# Small molecules in culture supernatants of Gardnerella vaginalis

Gardnerella vaginalis is a facultatively anaerobic bacterium of the human vagina that is associated with bacterial vaginosis, and the strains here are Human Microbiome Project isolates. Each was grown anaerobically in brain heart infusion, reinforced clostridial medium or tryptic soy broth. The spent medium was cleaned up by solid-phase extraction and analysed by reverse-phase LC-MS/MS.

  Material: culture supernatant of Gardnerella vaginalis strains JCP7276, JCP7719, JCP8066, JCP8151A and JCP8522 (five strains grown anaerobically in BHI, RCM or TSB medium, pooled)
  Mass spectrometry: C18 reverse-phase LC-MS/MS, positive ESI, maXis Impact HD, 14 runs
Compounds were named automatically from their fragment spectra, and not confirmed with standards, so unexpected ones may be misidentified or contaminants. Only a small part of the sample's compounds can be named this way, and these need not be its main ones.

  Phe-C6:0 | found in 5 of 14 runs
  cyclo(Tyr-Pro) | found in 3 of 14 runs
  Phe-C10:0 | found in 2 of 14 runs

N-acyl phenylalanines with six- and ten-carbon acyl chains were matched, along with the cyclic dipeptide cyclo(Tyr-Pro). Both kinds of compound are known bacterial products, but cyclic dipeptides can also arise from the peptone digests in these broths. No uninoculated medium was analysed for comparison.